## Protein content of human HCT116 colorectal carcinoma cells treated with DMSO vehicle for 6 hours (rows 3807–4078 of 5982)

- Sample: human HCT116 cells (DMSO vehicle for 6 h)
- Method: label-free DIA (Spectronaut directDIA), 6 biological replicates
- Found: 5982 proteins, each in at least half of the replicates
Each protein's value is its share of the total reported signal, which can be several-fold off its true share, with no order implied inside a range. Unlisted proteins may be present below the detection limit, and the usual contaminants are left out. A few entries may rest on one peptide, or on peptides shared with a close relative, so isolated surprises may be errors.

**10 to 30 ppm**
{"gene": "ACSS2", "protein_id": "Q9NR19", "protein": "Acetyl-coenzyme A synthetase, cytoplasmic"}
{"gene": "ACTR8", "protein_id": "Q9H981", "protein": "Actin-related protein 8"}
{"gene": "ADA", "protein_id": "P00813", "protein": "Adenosine deaminase"}
{"gene": "ADAM17", "protein_id": "P78536", "protein": "Disintegrin and metalloproteinase domain-containing protein 17"}
{"gene": "ADD3", "protein_id": "Q9UEY8", "protein": "Gamma-adducin"}
{"gene": "AGPAT5", "protein_id": "Q9NUQ2", "protein": "1-acyl-sn-glycerol-3-phosphate acyltransferase epsilon"}
{"gene": "AGTRAP", "protein_id": "Q6RW13", "protein": "Type-1 angiotensin II receptor-associated protein"}
{"gene": "AKAP13", "protein_id": "Q12802", "protein": "A-kinase anchor protein 13"}
{"gene": "AP1S1", "protein_id": "P61966", "protein": "AP-1 complex subunit sigma-1A"}
{"gene": "APOBEC3C", "protein_id": "Q9NRW3", "protein": "DNA dC->dU-editing enzyme APOBEC-3C"}
{"gene": "APPL1", "protein_id": "Q9UKG1", "protein": "DCC-interacting protein 13-alpha"}
{"gene": "APTX", "protein_id": "Q7Z2E3", "protein": "Aprataxin"}
{"gene": "ARFGEF2", "protein_id": "Q9Y6D5", "protein": "Brefeldin A-inhibited guanine nucleotide-exchange protein 2"}
{"gene": "ARHGEF5", "protein_id": "Q12774", "protein": "Rho guanine nucleotide exchange factor 5"}
{"gene": "ATG5", "protein_id": "Q9H1Y0", "protein": "Autophagy protein 5"}
{"gene": "ATG7", "protein_id": "O95352", "protein": "Ubiquitin-like modifier-activating enzyme ATG7"}
{"gene": "ATP6V1H", "protein_id": "Q9UI12", "protein": "V-type proton ATPase subunit H"}
{"gene": "ATR", "protein_id": "Q13535", "protein": "Serine/threonine-protein kinase ATR"}
{"gene": "B4GALT1", "protein_id": "P15291", "protein": "Beta-1,4-galactosyltransferase 1"}
{"gene": "BAZ2A", "protein_id": "Q9UIF9", "protein": "Bromodomain adjacent to zinc finger domain protein 2A"}
{"gene": "BCAR1", "protein_id": "P56945", "protein": "Breast cancer anti-estrogen resistance protein 1"}
{"gene": "BCAR3", "protein_id": "O75815", "protein": "Breast cancer anti-estrogen resistance protein 3"}
{"gene": "BCL7C", "protein_id": "Q8WUZ0", "protein": "B-cell CLL/lymphoma 7 protein family member C"}
{"gene": "BIN3", "protein_id": "Q9NQY0", "protein": "Bridging integrator 3"}
{"gene": "BOD1L1", "protein_id": "Q8NFC6", "protein": "Biorientation of chromosomes in cell division protein 1-like 1"}
{"gene": "BORCS7", "protein_id": "Q96B45", "protein": "BLOC-1-related complex subunit 7"}
{"gene": "BPHL", "protein_id": "Q86WA6", "protein": "Serine hydrolase BPHL"}
{"gene": "BPTF", "protein_id": "Q12830", "protein": "Nucleosome-remodeling factor subunit BPTF"}
{"gene": "C2orf49", "protein_id": "Q9BVC5", "protein": "Ashwin"}
{"gene": "C5orf22", "protein_id": "Q49AR2", "protein": "UPF0489 protein C5orf22"}
{"gene": "CALCOCO2", "protein_id": "Q13137", "protein": "Calcium-binding and coiled-coil domain-containing protein 2"}
{"gene": "CASP6", "protein_id": "P55212", "protein": "Caspase-6"}
{"gene": "CBL", "protein_id": "P22681", "protein": "E3 ubiquitin-protein ligase CBL"}
{"gene": "CCDC50", "protein_id": "Q8IVM0", "protein": "Coiled-coil domain-containing protein 50"}
{"gene": "CCND1", "protein_id": "P24385", "protein": "G1/S-specific cyclin-D1"}
{"gene": "CD164", "protein_id": "Q04900", "protein": "Sialomucin core protein 24"}
{"gene": "CDC42EP4", "protein_id": "Q9H3Q1", "protein": "Cdc42 effector protein 4"}
{"gene": "CDCA5", "protein_id": "Q96FF9", "protein": "Sororin"}
{"gene": "CDCA7L", "protein_id": "Q96GN5", "protein": "Cell division cycle-associated 7-like protein"}
{"gene": "CDKN2AIPNL", "protein_id": "Q96HQ2", "protein": "CDKN2AIP N-terminal-like protein"}
{"gene": "CHAF1B", "protein_id": "Q13112", "protein": "Chromatin assembly factor 1 subunit B"}
{"gene": "CNOT10", "protein_id": "Q9H9A5", "protein": "CCR4-NOT transcription complex subunit 10"}
{"gene": "COG3", "protein_id": "Q96JB2", "protein": "Conserved oligomeric Golgi complex subunit 3"}
{"gene": "COG5", "protein_id": "Q9UP83", "protein": "Conserved oligomeric Golgi complex subunit 5"}
{"gene": "COPRS", "protein_id": "Q9NQ92", "protein": "Coordinator of PRMT5 and differentiation stimulator"}
{"gene": "COX19", "protein_id": "Q49B96", "protein": "Cytochrome c oxidase assembly protein COX19"}
{"gene": "CPA4", "protein_id": "Q9UI42", "protein": "Carboxypeptidase A4"}
{"gene": "CPSF4", "protein_id": "O95639", "protein": "Cleavage and polyadenylation specificity factor subunit 4"}
{"gene": "CPVL", "protein_id": "Q9H3G5", "protein": "Probable serine carboxypeptidase CPVL"}
{"gene": "CRYZL1", "protein_id": "O95825", "protein": "Quinone oxidoreductase-like protein 1"}
{"gene": "CSNK1E", "protein_id": "P49674", "protein": "Casein kinase I isoform epsilon"}
{"gene": "CSNK1G2/CSNK1G3", "protein_id": "P78368", "protein": "Casein kinase I isoform gamma-2"}
{"gene": "CTDP1", "protein_id": "Q9Y5B0", "protein": "RNA polymerase II subunit A C-terminal domain phosphatase"}
{"gene": "CUL5", "protein_id": "Q93034", "protein": "Cullin-5"}
{"gene": "CUSTOS", "protein_id": "Q96C57", "protein": "Protein CUSTOS"}
{"gene": "CYB5R2", "protein_id": "Q6BCY4", "protein": "NADH-cytochrome b5 reductase 2"}
{"gene": "CYBRD1", "protein_id": "Q53TN4", "protein": "Plasma membrane ascorbate-dependent reductase CYBRD1"}
{"gene": "DAGLB", "protein_id": "Q8NCG7", "protein": "Diacylglycerol lipase-beta"}
{"gene": "DCUN1D3", "protein_id": "Q8IWE4", "protein": "DCN1-like protein 3"}
{"gene": "DERPC", "protein_id": "P0CG12", "protein": "Decreased expression in renal and prostate cancer protein"}
{"gene": "DGCR8", "protein_id": "Q8WYQ5", "protein": "Microprocessor complex subunit DGCR8"}
{"gene": "DGLUCY", "protein_id": "Q7Z3D6", "protein": "D-glutamate cyclase, mitochondrial"}
{"gene": "DHRS1", "protein_id": "Q96LJ7", "protein": "Dehydrogenase/reductase SDR family member 1"}
{"gene": "DHX38", "protein_id": "Q92620", "protein": "Pre-mRNA-splicing factor ATP-dependent RNA helicase PRP16"}
{"gene": "DMAC2", "protein_id": "Q9NW81", "protein": "Distal membrane-arm assembly complex protein 2"}
{"gene": "DMAP1", "protein_id": "Q9NPF5", "protein": "DNA methyltransferase 1-associated protein 1"}
{"gene": "DNAJC13", "protein_id": "O75165", "protein": "DnaJ homolog subfamily C member 13"}
{"gene": "DNAJC21", "protein_id": "Q5F1R6", "protein": "DnaJ homolog subfamily C member 21"}
{"gene": "DNAJC30", "protein_id": "Q96LL9", "protein": "DnaJ homolog subfamily C member 30, mitochondrial"}
{"gene": "DNAJC5", "protein_id": "Q9H3Z4", "protein": "DnaJ homolog subfamily C member 5"}
{"gene": "E2F4", "protein_id": "Q16254", "protein": "Transcription factor E2F4"}
{"gene": "EEFSEC", "protein_id": "P57772", "protein": "Selenocysteine-specific elongation factor"}
{"gene": "EFR3A", "protein_id": "Q14156", "protein": "Protein EFR3 homolog A"}
{"gene": "ENDOG", "protein_id": "Q14249", "protein": "Endonuclease G, mitochondrial"}
{"gene": "ERC1", "protein_id": "Q8IUD2", "protein": "ELKS/Rab6-interacting/CAST family member 1"}
{"gene": "EXOG", "protein_id": "Q9Y2C4", "protein": "Nuclease EXOG, mitochondrial"}
{"gene": "FAM20B", "protein_id": "O75063", "protein": "Glycosaminoglycan xylosylkinase"}
{"gene": "FARP2", "protein_id": "O94887", "protein": "FERM, ARHGEF and pleckstrin domain-containing protein 2"}
{"gene": "FBXL12", "protein_id": "Q9NXK8", "protein": "F-box/LRR-repeat protein 12"}
{"gene": "FBXL6", "protein_id": "Q8N531", "protein": "F-box/LRR-repeat protein 6"}
{"gene": "FBXO3", "protein_id": "Q9UK99", "protein": "F-box only protein 3"}
{"gene": "FHIP2B", "protein_id": "Q86V87", "protein": "FHF complex subunit HOOK-interacting protein 2B"}
{"gene": "FIS1", "protein_id": "Q9Y3D6", "protein": "Mitochondrial fission 1 protein"}
{"gene": "FLYWCH2", "protein_id": "Q96CP2", "protein": "FLYWCH family member 2"}
{"gene": "FNBP1", "protein_id": "Q96RU3", "protein": "Formin-binding protein 1"}
{"gene": "FUCA1", "protein_id": "P04066", "protein": "Tissue alpha-L-fucosidase"}
{"gene": "GALNT1", "protein_id": "Q10472", "protein": "Polypeptide N-acetylgalactosaminyltransferase 1"}
{"gene": "GALNT5", "protein_id": "Q7Z7M9", "protein": "Polypeptide N-acetylgalactosaminyltransferase 5"}
{"gene": "GALT", "protein_id": "P07902", "protein": "Galactose-1-phosphate uridylyltransferase"}
{"gene": "GATAD2B", "protein_id": "Q8WXI9", "protein": "Transcriptional repressor p66-beta"}
{"gene": "GATB", "protein_id": "O75879", "protein": "Glutamyl-tRNA(Gln) amidotransferase subunit B, mitochondrial"}
{"gene": "GCC2", "protein_id": "Q8IWJ2", "protein": "GRIP and coiled-coil domain-containing protein 2"}
{"gene": "GET4", "protein_id": "Q7L5D6", "protein": "Golgi to ER traffic protein 4 homolog"}
{"gene": "GGCX", "protein_id": "P38435", "protein": "Vitamin K-dependent gamma-carboxylase"}
{"gene": "GLTP", "protein_id": "Q9NZD2", "protein": "Glycolipid transfer protein"}
{"gene": "GLUL", "protein_id": "P15104", "protein": "Glutamine synthetase"}
{"gene": "GOLGA4", "protein_id": "Q13439", "protein": "Golgin subfamily A member 4"}
{"gene": "GOLGA5", "protein_id": "Q8TBA6", "protein": "Golgin subfamily A member 5"}
{"gene": "GOLPH3", "protein_id": "Q9H4A6", "protein": "Golgi phosphoprotein 3"}
{"gene": "GPAT4", "protein_id": "Q86UL3", "protein": "Glycerol-3-phosphate acyltransferase 4"}
{"gene": "GPN1", "protein_id": "Q9HCN4", "protein": "GPN-loop GTPase 1"}
{"gene": "GPT2", "protein_id": "Q8TD30", "protein": "Alanine aminotransferase 2"}
{"gene": "GSTZ1", "protein_id": "O43708", "protein": "Maleylacetoacetate isomerase"}
{"gene": "GTPBP8", "protein_id": "Q8N3Z3", "protein": "GTP-binding protein 8"}
{"gene": "GUK1", "protein_id": "Q16774", "protein": "Guanylate kinase"}
{"gene": "GUSB", "protein_id": "P08236", "protein": "Beta-glucuronidase"}
{"gene": "HABP4", "protein_id": "Q5JVS0", "protein": "Intracellular hyaluronan-binding protein 4"}
{"gene": "HAX1", "protein_id": "O00165", "protein": "HCLS1-associated protein X-1"}
{"gene": "HDAC3", "protein_id": "O15379", "protein": "Histone deacetylase 3"}
{"gene": "HDAC6", "protein_id": "Q9UBN7", "protein": "Protein deacetylase HDAC6"}
{"gene": "HLA-E", "protein_id": "P13747", "protein": "HLA class I histocompatibility antigen, alpha chain E"}
{"gene": "HMMR", "protein_id": "O75330", "protein": "Hyaluronan mediated motility receptor"}
{"gene": "HOXB7", "protein_id": "P09629", "protein": "Homeobox protein Hox-B7"}
{"gene": "HSP90AA4P", "protein_id": "Q58FG1", "protein": "Putative heat shock protein HSP 90-alpha A4"}
{"gene": "IFT27", "protein_id": "Q9BW83", "protein": "Intraflagellar transport protein 27 homolog"}
{"gene": "INF2", "protein_id": "Q27J81", "protein": "Inverted formin-2"}
{"gene": "INPP1", "protein_id": "P49441", "protein": "Inositol polyphosphate 1-phosphatase"}
{"gene": "INTS10", "protein_id": "Q9NVR2", "protein": "Integrator complex subunit 10"}
{"gene": "INTS11", "protein_id": "Q5TA45", "protein": "Integrator complex subunit 11"}
{"gene": "INTS6", "protein_id": "Q9UL03", "protein": "Integrator complex subunit 6"}
{"gene": "IQGAP3", "protein_id": "Q86VI3", "protein": "Ras GTPase-activating-like protein IQGAP3"}
{"gene": "ITCH", "protein_id": "Q96J02", "protein": "E3 ubiquitin-protein ligase Itchy homolog"}
{"gene": "KIAA1671", "protein_id": "Q9BY89", "protein": "Uncharacterized protein KIAA1671"}
{"gene": "KIF18B", "protein_id": "Q86Y91", "protein": "Kinesin-like protein KIF18B"}
{"gene": "KIN", "protein_id": "O60870", "protein": "DNA/RNA-binding protein KIN17"}
{"gene": "KLHDC4", "protein_id": "Q8TBB5", "protein": "Kelch domain-containing protein 4"}
{"gene": "KNTC1", "protein_id": "P50748", "protein": "Kinetochore-associated protein 1"}
{"gene": "LAMB3", "protein_id": "Q13751", "protein": "Laminin subunit beta-3"}
{"gene": "LPCAT3", "protein_id": "Q6P1A2", "protein": "Lysophospholipid acyltransferase 5"}
{"gene": "LRRC1", "protein_id": "Q9BTT6", "protein": "Leucine-rich repeat-containing protein 1"}
{"gene": "LRRC8A", "protein_id": "Q8IWT6", "protein": "Volume-regulated anion channel subunit LRRC8A"}
{"gene": "LYN", "protein_id": "P07948", "protein": "Tyrosine-protein kinase Lyn"}
{"gene": "MAEA", "protein_id": "Q7L5Y9", "protein": "E3 ubiquitin-protein transferase MAEA"}
{"gene": "MAN1A2", "protein_id": "O60476", "protein": "Mannosyl-oligosaccharide 1,2-alpha-mannosidase IB"}
{"gene": "MAN1B1", "protein_id": "Q9UKM7", "protein": "Endoplasmic reticulum mannosyl-oligosaccharide 1,2-alpha-mannosidase"}
{"gene": "MAP3K9/MAP3K10/MAP3K11/…", "protein_id": "P80192", "protein": "Mitogen-activated protein kinase kinase kinase 9"}
{"gene": "MARS2", "protein_id": "Q96GW9", "protein": "Methionine--tRNA ligase, mitochondrial"}
{"gene": "MAVS", "protein_id": "Q7Z434", "protein": "Mitochondrial antiviral-signaling protein"}
{"gene": "MEA1", "protein_id": "Q16626", "protein": "Male-enhanced antigen 1"}
{"gene": "MED10", "protein_id": "Q9BTT4", "protein": "Mediator of RNA polymerase II transcription subunit 10"}
{"gene": "MED17", "protein_id": "Q9NVC6", "protein": "Mediator of RNA polymerase II transcription subunit 17"}
{"gene": "MED19", "protein_id": "A0JLT2", "protein": "Mediator of RNA polymerase II transcription subunit 19"}
{"gene": "MED20", "protein_id": "Q9H944", "protein": "Mediator of RNA polymerase II transcription subunit 20"}
{"gene": "MED4", "protein_id": "Q9NPJ6", "protein": "Mediator of RNA polymerase II transcription subunit 4"}
{"gene": "MELTF", "protein_id": "P08582", "protein": "Melanotransferrin"}
{"gene": "METTL26", "protein_id": "Q96S19", "protein": "Methyltransferase-like 26"}
{"gene": "MFF", "protein_id": "Q9GZY8", "protein": "Mitochondrial fission factor"}
{"gene": "MID1IP1", "protein_id": "Q9NPA3", "protein": "Mid1-interacting protein 1"}
{"gene": "MNAT1", "protein_id": "P51948", "protein": "CDK-activating kinase assembly factor MAT1"}
{"gene": "MOCS3", "protein_id": "O95396", "protein": "Adenylyltransferase and sulfurtransferase MOCS3"}
{"gene": "MRGBP", "protein_id": "Q9NV56", "protein": "MRG/MORF4L-binding protein"}
{"gene": "MRM1", "protein_id": "Q6IN84", "protein": "rRNA methyltransferase 1, mitochondrial"}
{"gene": "MRPS14", "protein_id": "O60783", "protein": "Small ribosomal subunit protein uS14m"}
{"gene": "MSRA", "protein_id": "Q9UJ68", "protein": "Mitochondrial peptide methionine sulfoxide reductase"}
{"gene": "MT-CYB", "protein_id": "P00156", "protein": "Cytochrome b"}
{"gene": "NAA16", "protein_id": "Q6N069", "protein": "N-alpha-acetyltransferase 16, NatA auxiliary subunit"}
{"gene": "NADK2", "protein_id": "Q4G0N4", "protein": "NAD kinase 2, mitochondrial"}
{"gene": "NDUFV3", "protein_id": "P56181", "protein": "NADH dehydrogenase [ubiquinone] flavoprotein 3, mitochondrial"}
{"gene": "NEDD1", "protein_id": "Q8NHV4", "protein": "Protein NEDD1"}
{"gene": "NIBAN1", "protein_id": "Q9BZQ8", "protein": "Protein Niban 1"}
{"gene": "NICOL1", "protein_id": "Q5BLP8", "protein": "NELL2-interacting cell ontogeny regulator 1"}
{"gene": "NOMO1", "protein_id": "Q15155", "protein": "BOS complex subunit NOMO1"}
{"gene": "NOPCHAP1", "protein_id": "Q8N5I9", "protein": "NOP protein chaperone 1"}
{"gene": "NSMCE1", "protein_id": "Q8WV22", "protein": "Non-structural maintenance of chromosomes element 1 homolog"}
{"gene": "NUCKS1", "protein_id": "Q9H1E3", "protein": "Nuclear ubiquitous casein and cyclin-dependent kinase substrate 1"}
{"gene": "NUDT19", "protein_id": "A8MXV4", "protein": "Acyl-coenzyme A diphosphatase NUDT19"}
{"gene": "NUMBL", "protein_id": "Q9Y6R0", "protein": "Numb-like protein"}
{"gene": "NVL", "protein_id": "O15381", "protein": "Nuclear valosin-containing protein-like"}
{"gene": "OARD1", "protein_id": "Q9Y530", "protein": "ADP-ribose glycohydrolase OARD1"}
{"gene": "OBSCN", "protein_id": "Q5VST9", "protein": "Obscurin"}
{"gene": "ORC1", "protein_id": "Q13415", "protein": "Origin recognition complex subunit 1"}
{"gene": "ORC3", "protein_id": "Q9UBD5", "protein": "Origin recognition complex subunit 3"}
{"gene": "ORC5", "protein_id": "O43913", "protein": "Origin recognition complex subunit 5"}
{"gene": "OTULIN", "protein_id": "Q96BN8", "protein": "Ubiquitin thioesterase otulin"}
{"gene": "PANK1/PANK2/PANK3", "protein_id": "Q8TE04", "protein": "Pantothenate kinase 1"}
{"gene": "PBRM1", "protein_id": "Q86U86", "protein": "Protein polybromo-1"}
{"gene": "PCCB", "protein_id": "P05166", "protein": "Propionyl-CoA carboxylase beta chain, mitochondrial"}
{"gene": "PCID2", "protein_id": "Q5JVF3", "protein": "PCI domain-containing protein 2"}
{"gene": "PHIP", "protein_id": "Q8WWQ0", "protein": "PH-interacting protein"}
{"gene": "PI4K2A", "protein_id": "Q9BTU6", "protein": "Phosphatidylinositol 4-kinase type 2-alpha"}
{"gene": "PIGK", "protein_id": "Q92643", "protein": "GPI-anchor transamidase"}
{"gene": "PIGS", "protein_id": "Q96S52", "protein": "GPI-anchor transamidase component PIGS"}
{"gene": "PLEK2", "protein_id": "Q9NYT0", "protein": "Pleckstrin-2"}
{"gene": "PLPP2", "protein_id": "O43688", "protein": "Phospholipid phosphatase 2"}
{"gene": "PNPLA6", "protein_id": "Q8IY17", "protein": "Patatin-like phospholipase domain-containing protein 6"}
{"gene": "POGLUT1", "protein_id": "Q8NBL1", "protein": "Protein O-glucosyltransferase 1"}
{"gene": "POU2F1", "protein_id": "P14859", "protein": "POU domain, class 2, transcription factor 1"}
{"gene": "PPHLN1", "protein_id": "Q8NEY8", "protein": "Periphilin-1"}
{"gene": "PPIP5K2", "protein_id": "O43314", "protein": "Inositol hexakisphosphate and diphosphoinositol-pentakisphosphate kinase 2"}
{"gene": "PRAF2", "protein_id": "O60831", "protein": "PRA1 family protein 2"}
{"gene": "PRNP", "protein_id": "P04156", "protein": "Major prion protein"}
{"gene": "PRPF39", "protein_id": "Q86UA1", "protein": "Pre-mRNA-processing factor 39"}
{"gene": "PTPN6", "protein_id": "P29350", "protein": "Tyrosine-protein phosphatase non-receptor type 6"}
{"gene": "RAB2B", "protein_id": "Q8WUD1", "protein": "Ras-related protein Rab-2B"}
{"gene": "RAB38", "protein_id": "P57729", "protein": "Ras-related protein Rab-38"}
{"gene": "RANBP10", "protein_id": "Q6VN20", "protein": "Ran-binding protein 10"}
{"gene": "RANBP9", "protein_id": "Q96S59", "protein": "Ran-binding protein 9"}
{"gene": "RBBP8", "protein_id": "Q99708", "protein": "DNA endonuclease RBBP8"}
{"gene": "RBCK1", "protein_id": "Q9BYM8", "protein": "RanBP-type and C3HC4-type zinc finger-containing protein 1"}
{"gene": "RBM6", "protein_id": "P78332", "protein": "RNA-binding protein 6"}
{"gene": "RFT1", "protein_id": "Q96AA3", "protein": "Man(5)GlcNAc(2)-PP-dolichol translocation protein RFT1"}
{"gene": "RHOB", "protein_id": "P62745", "protein": "Rho-related GTP-binding protein RhoB"}
{"gene": "RIMOC1", "protein_id": "A6NDU8", "protein": "RAB7A-interacting MON1-CCZ1 complex subunit 1"}
{"gene": "RIOK1", "protein_id": "Q9BRS2", "protein": "Serine/threonine-protein kinase RIO1"}
{"gene": "RIOK3", "protein_id": "O14730", "protein": "Serine/threonine-protein kinase RIO3"}
{"gene": "RNASEH2B", "protein_id": "Q5TBB1", "protein": "Ribonuclease H2 subunit B"}
{"gene": "RNF220", "protein_id": "Q5VTB9", "protein": "E3 ubiquitin-protein ligase RNF220"}
{"gene": "RNF25", "protein_id": "Q96BH1", "protein": "E3 ubiquitin-protein ligase RNF25"}
{"gene": "RNF31", "protein_id": "Q96EP0", "protein": "E3 ubiquitin-protein ligase RNF31"}
{"gene": "RPP40", "protein_id": "O75818", "protein": "Ribonuclease P protein subunit p40"}
{"gene": "RRP36", "protein_id": "Q96EU6", "protein": "Ribosomal RNA processing protein 36 homolog"}
{"gene": "S100P", "protein_id": "P25815", "protein": "Protein S100-P"}
{"gene": "SAPCD2", "protein_id": "Q86UD0", "protein": "Suppressor APC domain-containing protein 2"}
{"gene": "SARG", "protein_id": "Q9BW04", "protein": "Specifically androgen-regulated gene protein"}
{"gene": "SCAF11", "protein_id": "Q99590", "protein": "Protein SCAF11"}
{"gene": "SCAMP1", "protein_id": "O15126", "protein": "Secretory carrier-associated membrane protein 1"}
{"gene": "SDE2", "protein_id": "Q6IQ49", "protein": "Splicing regulator SDE2"}
{"gene": "SDHC", "protein_id": "Q99643", "protein": "Succinate dehydrogenase cytochrome b560 subunit, mitochondrial"}
{"gene": "SEC11C", "protein_id": "Q9BY50", "protein": "Signal peptidase complex catalytic subunit SEC11C"}
{"gene": "SEL1L", "protein_id": "Q9UBV2", "protein": "Protein sel-1 homolog 1"}
{"gene": "SGPL1", "protein_id": "O95470", "protein": "Sphingosine-1-phosphate lyase 1"}
{"gene": "SGTB", "protein_id": "Q96EQ0", "protein": "Small glutamine-rich tetratricopeptide repeat-containing protein beta"}
{"gene": "SLC29A1", "protein_id": "Q99808", "protein": "Equilibrative nucleoside transporter 1"}
{"gene": "SLMAP", "protein_id": "Q14BN4", "protein": "Sarcolemmal membrane-associated protein"}
{"gene": "SMARCA1", "protein_id": "P28370", "protein": "SWI/SNF-related matrix-associated actin-dependent regulator of chromatin subfamily A member 1"}
{"gene": "SMARCD1", "protein_id": "Q96GM5", "protein": "SWI/SNF-related matrix-associated actin-dependent regulator of chromatin subfamily D member 1"}
{"gene": "SMC5", "protein_id": "Q8IY18", "protein": "Structural maintenance of chromosomes protein 5"}
{"gene": "SPC25", "protein_id": "Q9HBM1", "protein": "Kinetochore protein Spc25"}
{"gene": "SPIN1", "protein_id": "Q9Y657", "protein": "Spindlin-1"}
{"gene": "SPINT1", "protein_id": "O43278", "protein": "Kunitz-type protease inhibitor 1"}
{"gene": "SPTY2D1", "protein_id": "Q68D10", "protein": "Protein SPT2 homolog"}
{"gene": "SRFBP1", "protein_id": "Q8NEF9", "protein": "Serum response factor-binding protein 1"}
{"gene": "STAG1", "protein_id": "Q8WVM7", "protein": "Cohesin subunit SA-1"}
{"gene": "STK3", "protein_id": "Q13188", "protein": "Serine/threonine-protein kinase 3"}
{"gene": "STK38L", "protein_id": "Q9Y2H1", "protein": "Serine/threonine-protein kinase 38-like"}
{"gene": "STX8", "protein_id": "Q9UNK0", "protein": "Syntaxin-8"}
{"gene": "STXBP3", "protein_id": "O00186", "protein": "Syntaxin-binding protein 3"}
{"gene": "SUGP1", "protein_id": "Q8IWZ8", "protein": "SURP and G-patch domain-containing protein 1"}
{"gene": "TAB2", "protein_id": "Q9NYJ8", "protein": "TGF-beta-activated kinase 1 and MAP3K7-binding protein 2"}
{"gene": "TAF12", "protein_id": "Q16514", "protein": "Transcription initiation factor TFIID subunit 12"}
{"gene": "TAOK3", "protein_id": "Q9H2K8", "protein": "Serine/threonine-protein kinase TAO3"}
{"gene": "TAP2", "protein_id": "Q03519", "protein": "Antigen peptide transporter 2"}
{"gene": "TBC1D10A", "protein_id": "Q9BXI6", "protein": "TBC1 domain family member 10A"}
{"gene": "TEX264", "protein_id": "Q9Y6I9", "protein": "Testis-expressed protein 264"}
{"gene": "TEX30", "protein_id": "Q5JUR7", "protein": "Testis-expressed protein 30"}
{"gene": "THOC6", "protein_id": "Q86W42", "protein": "THO complex subunit 6"}
{"gene": "TMEM41B", "protein_id": "Q5BJD5", "protein": "Transmembrane protein 41B"}
{"gene": "TMEM70", "protein_id": "Q9BUB7", "protein": "Transmembrane protein 70, mitochondrial"}
{"gene": "TMTC3", "protein_id": "Q6ZXV5", "protein": "Protein O-mannosyl-transferase TMTC3"}
{"gene": "TNFRSF10A", "protein_id": "O00220", "protein": "Tumor necrosis factor receptor superfamily member 10A"}
{"gene": "TRAF6", "protein_id": "Q9Y4K3", "protein": "TNF receptor-associated factor 6"}
{"gene": "TSR2", "protein_id": "Q969E8", "protein": "Pre-rRNA-processing protein TSR2 homolog"}
{"gene": "TTI2", "protein_id": "Q6NXR4", "protein": "TELO2-interacting protein 2"}
{"gene": "UBIAD1", "protein_id": "Q9Y5Z9", "protein": "UbiA prenyltransferase domain-containing protein 1"}
{"gene": "UBR2", "protein_id": "Q8IWV8", "protein": "E3 ubiquitin-protein ligase UBR2"}
{"gene": "UHRF2", "protein_id": "Q96PU4", "protein": "E3 ubiquitin-protein ligase UHRF2"}
{"gene": "ULBP2", "protein_id": "Q9BZM5", "protein": "UL16-binding protein 2"}
{"gene": "UQCC1", "protein_id": "Q9NVA1", "protein": "Ubiquinol-cytochrome c reductase complex assembly factor 1"}
{"gene": "USF2", "protein_id": "Q15853", "protein": "Upstream stimulatory factor 2"}
{"gene": "UXT", "protein_id": "Q9UBK9", "protein": "Protein UXT"}
{"gene": "VAC14", "protein_id": "Q08AM6", "protein": "Protein VAC14 homolog"}
{"gene": "VIRMA", "protein_id": "Q69YN4", "protein": "Protein virilizer homolog"}
{"gene": "VPS37A", "protein_id": "Q8NEZ2", "protein": "Vacuolar protein sorting-associated protein 37A"}
{"gene": "WDR48", "protein_id": "Q8TAF3", "protein": "WD repeat-containing protein 48"}
{"gene": "WIPF2", "protein_id": "Q8TF74", "protein": "WAS/WASL-interacting protein family member 2"}
{"gene": "XIAP", "protein_id": "P98170", "protein": "E3 ubiquitin-protein ligase XIAP"}
{"gene": "ZDHHC6", "protein_id": "Q9H6R6", "protein": "Palmitoyltransferase ZDHHC6"}
{"gene": "ZFAND5", "protein_id": "O76080", "protein": "AN1-type zinc finger protein 5"}
{"gene": "ZFP36L1", "protein_id": "Q07352", "protein": "mRNA decay activator protein ZFP36L1"}
{"gene": "ZKSCAN1", "protein_id": "P17029", "protein": "Zinc finger protein with KRAB and SCAN domains 1"}
{"gene": "ZNF787", "protein_id": "Q6DD87", "protein": "Zinc finger protein 787"}
{"gene": "ZNHIT6", "protein_id": "Q9NWK9", "protein": "Box C/D snoRNA protein 1"}